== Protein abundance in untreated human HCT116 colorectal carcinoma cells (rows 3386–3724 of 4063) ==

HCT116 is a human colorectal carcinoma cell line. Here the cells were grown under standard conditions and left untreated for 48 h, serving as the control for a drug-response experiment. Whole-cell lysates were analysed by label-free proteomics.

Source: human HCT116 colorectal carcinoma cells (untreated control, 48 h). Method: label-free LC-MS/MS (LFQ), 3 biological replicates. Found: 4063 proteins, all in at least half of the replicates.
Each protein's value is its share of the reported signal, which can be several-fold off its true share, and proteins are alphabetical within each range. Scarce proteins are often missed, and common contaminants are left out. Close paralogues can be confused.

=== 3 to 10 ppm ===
ABLIM1, Actin-binding LIM protein 1
ACSS2, Acetyl-coenzyme A synthetase, cytoplasmic
ADA, Adenosine deaminase
AGPAT5, 1-acyl-sn-glycerol-3-phosphate acyltransferase epsilon
AIF1L, Allograft inflammatory factor 1-like
AK6, Adenylate kinase isoenzyme 6
AKAP11, A-kinase anchor protein 11
ALG13, UDP-N-acetylglucosamine transferase subunit ALG13
ANAPC1, Anaphase-promoting complex subunit 1
ANK3, Ankyrin-3
ANKMY2, Ankyrin repeat and MYND domain-containing protein 2
APTX, Aprataxin
ARHGEF10, Rho guanine nucleotide exchange factor 10
ARIH2, E3 ubiquitin-protein ligase ARIH2
ARL6IP4, ADP-ribosylation factor-like protein 6-interacting protein 4
ARRB1, Beta-arrestin-1
ASB6, Ankyrin repeat and SOCS box protein 6
ASCC2, Activating signal cointegrator 1 complex subunit 2
ATP2B4, Plasma membrane calcium-transporting ATPase 4
ATP6AP1, V-type proton ATPase subunit S1
AURKB, Aurora kinase B
AVL9, Late secretory pathway protein AVL9 homolog
B3GAT3, Galactosylgalactosylxylosylprotein 3-beta-glucuronosyltransferase 3
BABAM1, BRISC and BRCA1-A complex member 1
BABAM2, BRISC and BRCA1-A complex member 2
BAZ2A, Bromodomain adjacent to zinc finger domain protein 2A
BCAR1, Breast cancer anti-estrogen resistance protein 1
BLOC1S1, Biogenesis of lysosome-related organelles complex 1 subunit 1
BOD1L1, Biorientation of chromosomes in cell division protein 1-like 1
BPTF, Nucleosome-remodeling factor subunit BPTF
BRI3BP, BRI3-binding protein
BRK1, Protein BRICK1
BUB1B, Mitotic checkpoint serine/threonine-protein kinase BUB1 beta
C17orf75, Protein Njmu-R1
C1orf174, UPF0688 protein C1orf174
C8orf33, UPF0488 protein C8orf33
CARS2, Probable cysteine--tRNA ligase, mitochondrial
CCNH, Cyclin-H
CCNY, Cyclin-Y
CCZ1/CCZ1B, Vacuolar fusion protein CCZ1 homolog
CD46, Membrane cofactor protein
CDC16, Cell division cycle protein 16 homolog
CDC34, Ubiquitin-conjugating enzyme E2 R1
CDC37L1, Hsp90 co-chaperone Cdc37-like 1
CDC42BPB, Serine/threonine-protein kinase MRCK beta
CDCA8, Borealin
CDK2AP1, Cyclin-dependent kinase 2-associated protein 1
CDK7, Cyclin-dependent kinase 7
CDKN2AIP, CDKN2A-interacting protein
CDYL, Chromodomain Y-like protein
CFAP36, Cilia- and flagella-associated protein 36
CHAF1B, Chromatin assembly factor 1 subunit B
CHCHD6, MICOS complex subunit MIC25
CIP2A, Protein CIP2A
COG3, Conserved oligomeric Golgi complex subunit 3
COG4, Conserved oligomeric Golgi complex subunit 4
COL6A1, Collagen alpha-1(VI) chain
COQ8A, Atypical kinase COQ8A, mitochondrial
COQ8B, Atypical kinase COQ8B, mitochondrial
COX7A2L, Cytochrome c oxidase subunit 7A2-like, mitochondrial
CPNE7, Copine-7
CSRP2, Cysteine and glycine-rich protein 2
CWC15, Spliceosome-associated protein CWC15 homolog
CXADR, Coxsackievirus and adenovirus receptor
CXorf38, Uncharacterized protein CXorf38
DCAF16, DDB1- and CUL4-associated factor 16
DGCR8, Microprocessor complex subunit DGCR8
DGLUCY, D-glutamate cyclase, mitochondrial
DHRS4/DHRS4L2, Dehydrogenase/reductase SDR family member 4
DKK1, Dickkopf-related protein 1
DLGAP4, Disks large-associated protein 4
DMAP1, DNA methyltransferase 1-associated protein 1
DPH2, 2-(3-amino-3-carboxypropyl)histidine synthase subunit 2
ECD, Protein ecdysoneless homolog
EGLN1, Egl nine homolog 1
EHMT1, Histone-lysine N-methyltransferase EHMT1
ELOA, Elongin-A
EML3, Echinoderm microtubule-associated protein-like 3
ENPP4, Bis(5'-adenosyl)-triphosphatase ENPP4
EPHB4, Ephrin type-B receptor 4
ERCC3, General transcription and DNA repair factor IIH helicase/translocase subunit XPB
ERGIC1, Endoplasmic reticulum-Golgi intermediate compartment protein 1
ERICH5, Glutamate-rich protein 5
ETNK1, Ethanolamine kinase 1
EXOC6B, Exocyst complex component 6B
EYA3, Protein phosphatase EYA3
EZH2, Histone-lysine N-methyltransferase EZH2
FBXL18, F-box/LRR-repeat protein 18
FHL3, Four and a half LIM domains protein 3
FKBP9, Peptidyl-prolyl cis-trans isomerase FKBP9
FNTB, Protein farnesyltransferase subunit beta
FTSJ1, tRNA (cytidine(32)/guanosine(34)-2'-O)-methyltransferase
GALNT1, Polypeptide N-acetylgalactosaminyltransferase 1
GAN, Gigaxonin
GATD1, Glutamine amidotransferase-like class 1 domain-containing protein 1
GDAP1, Ganglioside-induced differentiation-associated protein 1
GEMIN2, Gem-associated protein 2
GEMIN7, Gem-associated protein 7
GGA2, ADP-ribosylation factor-binding protein GGA2
GINS4, DNA replication complex GINS protein SLD5
GLIPR2, Golgi-associated plant pathogenesis-related protein 1
GMNN, Geminin
GNPAT, Dihydroxyacetone phosphate acyltransferase
GOLGA5, Golgin subfamily A member 5
GPT2, Alanine aminotransferase 2
GRN, Progranulin
GRPEL2, GrpE protein homolog 2, mitochondrial
GSK3B, Glycogen synthase kinase-3 beta
GTF2H1, General transcription factor IIH subunit 1
HAUS5, HAUS augmin-like complex subunit 5
HAUS8, HAUS augmin-like complex subunit 8
HEATR3, HEAT repeat-containing protein 3
HEATR5B, HEAT repeat-containing protein 5B
HEATR6, HEAT repeat-containing protein 6
HEXA, Beta-hexosaminidase subunit alpha
HIF1AN, Hypoxia-inducible factor 1-alpha inhibitor
HOOK1, Protein Hook homolog 1
HS1BP3, HCLS1-binding protein 3
HS2ST1, Heparan sulfate 2-O-sulfotransferase 1
HSPA12A, Heat shock 70 kDa protein 12A
ING5, Inhibitor of growth protein 5
INTS12, Integrator complex subunit 12
INTS13, Integrator complex subunit 13
INTS14, Integrator complex subunit 14
IQGAP3, Ras GTPase-activating-like protein IQGAP3
ISCU, Iron-sulfur cluster assembly enzyme ISCU
ITCH, E3 ubiquitin-protein ligase Itchy homolog
JUND, Transcription factor JunD
KAT7, Histone acetyltransferase KAT7
KIAA2013, Uncharacterized protein KIAA2013
KIF1B, Kinesin-like protein KIF1B
KIF20A, Kinesin-like protein KIF20A
KMT2A, Histone-lysine N-methyltransferase 2A
KTI12, Protein KTI12 homolog
LGALSL, Galectin-related protein
LNPEP, Leucyl-cystinyl aminopeptidase
LRRC20, Leucine-rich repeat-containing protein 20
MAP1B, Microtubule-associated protein 1B
MAP1LC3B/MAP1LC3B2, Microtubule-associated protein 1 light chain 3 beta
MAP7D1, MAP7 domain-containing protein 1
MAPK13, Mitogen-activated protein kinase 13
MARCHF5, E3 ubiquitin-protein ligase MARCHF5
MCAM, Cell surface glycoprotein MUC18
MCCC1, Methylcrotonoyl-CoA carboxylase subunit alpha, mitochondrial
MECP2, Methyl-CpG-binding protein 2
MED14, Mediator of RNA polymerase II transcription subunit 14
MED17, Mediator of RNA polymerase II transcription subunit 17
MED19, Mediator of RNA polymerase II transcription subunit 19
MED24, Mediator of RNA polymerase II transcription subunit 24
MED29, Mediator of RNA polymerase II transcription subunit 29
METTL16, RNA N(6)-adenosine-methyltransferase METTL16
MGST3, Glutathione S-transferase 3, mitochondrial
MIA2, Melanoma inhibitory activity protein 2
MNAT1, CDK-activating kinase assembly factor MAT1
MPG, DNA-3-methyladenine glycosylase
MRPL34, Large ribosomal subunit protein bL34m
MRPL58, Large ribosomal subunit protein mL62
MRPS33, Small ribosomal subunit protein mS33
MRTFB, Myocardin-related transcription factor B
MTFR1L, Mitochondrial fission regulator 1-like
MVK, Mevalonate kinase
MYO1E, Unconventional myosin-Ie
MZT2A, Mitotic-spindle organizing protein 2A
NAA16, N-alpha-acetyltransferase 16, NatA auxiliary subunit
NCAPD3, Condensin-2 complex subunit D3
NCBP2, Nuclear cap-binding protein subunit 2
NCK1, SH2/SH3 adapter protein NCK1
NDC1, Nucleoporin NDC1
NDUFA11, NADH dehydrogenase [ubiquinone] 1 alpha subcomplex subunit 11
NEDD1, Protein NEDD1
NFYC, Nuclear transcription factor Y subunit gamma
NHEJ1, Non-homologous end-joining factor 1
NIPBL, Nipped-B-like protein
NOL9, Polynucleotide 5'-hydroxyl-kinase NOL9
NR2F1, COUP transcription factor 1
NR2F6, Nuclear receptor subfamily 2 group F member 6
NRF1, Nuclear respiratory factor 1
NT5C3B, 7-methylguanosine phosphate-specific 5'-nucleotidase
NT5DC2, 5'-nucleotidase domain-containing protein 2
NTHL1, Endonuclease III-like protein 1
NUF2, Kinetochore protein Nuf2
NVL, Nuclear valosin-containing protein-like
ODR4, Protein odr-4 homolog
OSGEP, tRNA N6-adenosine threonylcarbamoyltransferase
OTULIN, Ubiquitin thioesterase otulin
PARD3, Partitioning defective 3 homolog
PATL1, Protein PAT1 homolog 1
PBRM1, Protein polybromo-1
PDZD8, PDZ domain-containing protein 8
PEX5, Peroxisomal targeting signal 1 receptor
PHLDB2, Pleckstrin homology-like domain family B member 2
PIK3C3, Phosphatidylinositol 3-kinase catalytic subunit type 3
PIK3R2, Phosphatidylinositol 3-kinase regulatory subunit beta
PLEKHA5, Pleckstrin homology domain-containing family A member 5
PLK1, Serine/threonine-protein kinase PLK1
PLOD2, Procollagen-lysine,2-oxoglutarate 5-dioxygenase 2
PNKP, Bifunctional polynucleotide phosphatase/kinase
POLR3C, DNA-directed RNA polymerase III subunit RPC3
POP4, Ribonuclease P protein subunit p29
PPM1F, Protein phosphatase 1F
PREPL, Prolyl endopeptidase-like
PRKD2, Serine/threonine-protein kinase D2
PRPF38B, Pre-mRNA-splicing factor 38B
PSME4, Proteasome activator complex subunit 4
PTGR2, Prostaglandin reductase 2
PURB, Transcriptional regulator protein Pur-beta
RAB25, Ras-related protein Rab-25
RAB3B, Ras-related protein Rab-3B
RAB3D, Ras-related protein Rab-3D
RABAC1, Prenylated Rab acceptor protein 1
RANBP10, Ran-binding protein 10
RAP1A, Ras-related protein Rap-1A
RBM19, Probable RNA-binding protein 19
RBM33, RNA-binding protein 33
RBM6, RNA-binding protein 6
RBP7, Retinoid-binding protein 7
RCOR1, REST corepressor 1
RETSAT, All-trans-retinol 13,14-reductase
REXO4, RNA exonuclease 4
RFK, Riboflavin kinase
RIPK1, Receptor-interacting serine/threonine-protein kinase 1
RIPK2, Receptor-interacting serine/threonine-protein kinase 2
RNASET2, Ribonuclease T2
RNF14, E3 ubiquitin-protein ligase RNF14
ROMO1, Reactive oxygen species modulator 1
RPP25L, Ribonuclease P protein subunit p25-like protein
RPTOR, Regulatory-associated protein of mTOR
RRP8, Ribosomal RNA-processing protein 8
RSL24D1, Probable ribosome biogenesis protein RLP24
S100A2, Protein S100-A2
SAMD1, Sterile alpha motif domain-containing protein 1
SCAF11, Protein SCAF11
SCAMP4, Secretory carrier-associated membrane protein 4
SCOC, Short coiled-coil protein
SDE2, Splicing regulator SDE2
SDR39U1, Epimerase family protein SDR39U1
SEC24D, Protein transport protein Sec24D
SEPTIN6, Septin-6
SERPINE2, Glia-derived nexin
SETD7, Histone-lysine N-methyltransferase SETD7
SGTB, Small glutamine-rich tetratricopeptide repeat-containing protein beta
SLAIN2, SLAIN motif-containing protein 2
SLBP, Histone RNA hairpin-binding protein
SLC35A4, SLC35A4 upstream open reading frame protein
SMAP2, Stromal membrane-associated protein 2
SMYD3, Histone-lysine N-methyltransferase SMYD3
SNAPIN, SNARE-associated protein Snapin
SP100, Nuclear autoantigen Sp-100
SPECC1L, Cytospin-A
SPEN, Msx2-interacting protein
SPRY4, Protein sprouty homolog 4
SQLE, Squalene monooxygenase
SRGAP2, SLIT-ROBO Rho GTPase-activating protein 2
SRPK2, SRSF protein kinase 2
SSH3, Protein phosphatase Slingshot homolog 3
STAU2, Double-stranded RNA-binding protein Staufen homolog 2
STEEP1, STING ER exit protein
STK26, Serine/threonine-protein kinase 26
STRBP, Spermatid perinuclear RNA-binding protein
STX10, Syntaxin-10
STXBP3, Syntaxin-binding protein 3
SUFU, Suppressor of fused homolog
SUOX, Sulfite oxidase, mitochondrial
SYNJ2BP, Synaptojanin-2-binding protein
SYPL1, Synaptophysin-like protein 1
SYT1, Synaptotagmin-1
TAF10, Transcription initiation factor TFIID subunit 10
TAF6, Transcription initiation factor TFIID subunit 6
TAMM41, Phosphatidate cytidylyltransferase, mitochondrial
TARS2, Threonine--tRNA ligase, mitochondrial
TBC1D10B, TBC1 domain family member 10B
TBC1D5, TBC1 domain family member 5
TCF7L2, Transcription factor 7-like 2
TEAD1/TEAD4/TEAD3, Transcriptional enhancer factor TEF-1
TFDP1, Transcription factor Dp-1
TGM2, Protein-glutamine gamma-glutamyltransferase 2
TGOLN2, Trans-Golgi network integral membrane protein 2
THOC5, THO complex subunit 5
TIMM23/TIMM23B, Mitochondrial import inner membrane translocase subunit Tim23
TJP3, Tight junction protein ZO-3
TLK2, Serine/threonine-protein kinase tousled-like 2
TMED8, Protein TMED8
TMEM11, Transmembrane protein 11, mitochondrial
TMEM201, Transmembrane protein 201
TMEM205, Transmembrane protein 205
TMEM209, Transmembrane protein 209
TMT1B, Thiol S-methyltransferase TMT1B
TMX3, Protein disulfide-isomerase TMX3
TNPO2, Transportin-2
TOE1, Target of EGR1 protein 1
TOLLIP, Toll-interacting protein
TPMT, Thiopurine S-methyltransferase
TRIAP1, TP53-regulated inhibitor of apoptosis 1
TRIM24, Transcription intermediary factor 1-alpha
TRIP4, Activating signal cointegrator 1
TRMT2A, tRNA (uracil-5-)-methyltransferase homolog A
TRMT5, tRNA (guanine(37)-N(1))-methyltransferase
TRMT61A, tRNA (adenine(58)-N(1))-methyltransferase catalytic subunit TRMT61A
TSEN54, tRNA-splicing endonuclease subunit Sen54
TSPAN14, Tetraspanin-14
TTC27, Tetratricopeptide repeat protein 27
TUBGCP3, Gamma-tubulin complex component 3
UBE2E1, Ubiquitin-conjugating enzyme E2 E1
UBE2L6, Ubiquitin/ISG15-conjugating enzyme E2 L6
UBE4B, Ubiquitin conjugation factor E4 B
UBL7, Ubiquitin-like protein 7
UBXN6, UBX domain-containing protein 6
UNC119B, Protein unc-119 homolog B
UPF3B, Regulator of nonsense transcripts 3B
URB1, Nucleolar pre-ribosomal-associated protein 1
USF2, Upstream stimulatory factor 2
USP13, Ubiquitin carboxyl-terminal hydrolase 13
UTP23, rRNA-processing protein UTP23 homolog
VAMP7, Vesicle-associated membrane protein 7
VKORC1L1, Vitamin K epoxide reductase complex subunit 1-like protein 1
VPS13C, Intermembrane lipid transfer protein VPS13C
VPS16, Vacuolar protein sorting-associated protein 16 homolog
VPS33A, Vacuolar protein sorting-associated protein 33A
VPS33B, Vacuolar protein sorting-associated protein 33B
WDFY1, WD repeat and FYVE domain-containing protein 1
WDR11, WD repeat-containing protein 11
WDR48, WD repeat-containing protein 48
WDR6, tRNA (34-2'-O)-methyltransferase regulator WDR6
WRAP53, Telomerase Cajal body protein 1
XRCC4, DNA repair protein XRCC4
YBEY, Endoribonuclease YbeY
YTHDC2, 3'-5' RNA helicase YTHDC2
ZBTB7A, Zinc finger and BTB domain-containing protein 7A
ZC3H13, Zinc finger CCCH domain-containing protein 13
ZC3HAV1L, Zinc finger CCCH-type antiviral protein 1-like
ZFP91, E3 ubiquitin-protein ligase ZFP91
ZFYVE16, Zinc finger FYVE domain-containing protein 16
ZMYM3, Zinc finger MYM-type protein 3
ZNF148, Zinc finger protein 148
ZNF185, Zinc finger protein 185
ZNF24, Zinc finger protein 24
ZNF281, Zinc finger protein 281
ZNF428, Zinc finger protein 428
ZNF706, Zinc finger protein 706